**FLR1 Leucine-rich repeat protein FLOR 1, Arabidopsis thaliana [Q9LH52]**

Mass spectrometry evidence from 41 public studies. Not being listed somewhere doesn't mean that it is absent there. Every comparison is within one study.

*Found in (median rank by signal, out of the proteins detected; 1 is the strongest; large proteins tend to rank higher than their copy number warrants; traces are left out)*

mature pollen — rank 130 of 3700 (1 study)
seed — rank 300 of 1400 (3 studies, 200 to 310)
embryo — rank 750 of 1900 (1 study)
dry seed — rank 980 of 2800 (1 study)
leaf — rank 1200 of 3200 (3 studies, 580 to 2000)
seedling — rank 1700 of 4800 (10 studies, middle half 1300 to 2400)
leaf epidermis — rank 1500 of 3700 (1 study)
shoot — rank 2000 of 4400 (5 studies, 1500 to 2600)
rosette — rank 1900 of 4000 (2 studies, 980 to 2900)
leaf epidermis (Arabidopsis thaliana with Fusarium graminearum) — rank 2100 of 3600 (1 study)
whole plant — rank 2600 of 4600 (5 studies, 1300 to 4100)
root — rank 3200 of 5700 (2 studies, 3000 to 3400)

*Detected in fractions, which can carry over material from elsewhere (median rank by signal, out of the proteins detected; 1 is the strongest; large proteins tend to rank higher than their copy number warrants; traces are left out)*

rosette, apoplast — rank 55 of 820 (1 study)
inflorescence, nuclei-enriched extract — rank 290 of 3200 (1 study)
leaf apoplast, apoplastic fluid (Arabidopsis thaliana with Albugo candida) — rank 260 of 2000 (1 study)
leaf apoplast, apoplastic fluid — rank 230 of 1400 (2 studies, 110 to 350)
seed, monosomes — rank 500 of 6300 (1 study)
leaf apoplast, apoplastic fluid (Arabidopsis thaliana with Albugo laibachii) — rank 410 of 2000 (1 study)
seed, polysomes — rank 960 of 5300 (1 study)

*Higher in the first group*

YFP-AFP2 overexpression vs dwa1 dwa2 double mutant, both in dwa1 dwa2 background — dry seeds of Arabidopsis thaliana — 2.1x (n=3)
lhy cca1 mutant vs wild type, both at 15 min twilight — rosettes of Arabidopsis thaliana Col-0 plants grown in 12 h light/12 h dark — 1.6x (n=4)
heterozygous uS10c deletion vs wild type — 3-day-old Arabidopsis thaliana seedlings — 1.5x (n=3)
150 mM NaCl for 2 days vs untreated, in Col-0 — seedlings of Arabidopsis thaliana Col-0 — 2.5x (n=3)
snap33-1 mutant vs wild type — 12-day-old Arabidopsis thaliana seedlings — 1.9x (n=3)
carbon starvation vs control with carbon, in atg7 knockout — Arabidopsis thaliana plants — 1.7x (n=4)
carbon starvation vs control with carbon, in atg8 nine-gene mutant — Arabidopsis thaliana plants — 3.1x (n=4)

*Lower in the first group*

proUBQ10::sfGFP-MfnG (OMY-producing) vs wild type — roots of 14-day-old Arabidopsis thaliana seedlings grown on MS Gelzan plates — 2.5x (n=3)
48 h vs 26 h after imbibition — seeds of Arabidopsis thaliana Col-0 — 2.3x (n=3)
72 h white light vs 0 h (etiolated) — whole seedlings of Arabidopsis thaliana Col-0 grown 3 days in the dark — 2.4x (n=3)
96 h white light vs 0 h (etiolated) — whole seedlings of Arabidopsis thaliana Col-0 grown 3 days in the dark — 3x (n=3)
var1-1 mutant vs wild type, under cold stress at 12 °C — whole Arabidopsis thaliana plants — 2x (n=3)
nitrogen starvation vs control with nitrogen — Arabidopsis thaliana Col-0 plants — 1.6x (n=4)
nitrogen starvation vs control with nitrogen, in atg5 knockout — Arabidopsis thaliana plants — 2.2x (n=4)
nitrogen starvation vs control with nitrogen, in atg7 knockout — Arabidopsis thaliana plants — 2x (n=4)

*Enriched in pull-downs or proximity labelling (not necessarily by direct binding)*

NRPD1-3xFLAG pull-down vs nrpd1-3 mutant without tag — anti-FLAG pull-downs from flowers of Arabidopsis thaliana — 3.6x (n=3)
SWN-GFP pull-down vs wild-type control without GFP — anti-GFP pull-downs from whole inflorescences of Arabidopsis thaliana — 2.4x (n=3)
AtGRP7 RNA bait pull-down vs empty beads — AtGRP7 RNA-bait pull-downs from nuclear protein extract of Arabidopsis thaliana seedlings vs empty-bead pull-downs from nuclear protein extract of Arabidopsis thaliana seedlings — 2.9x (n=4)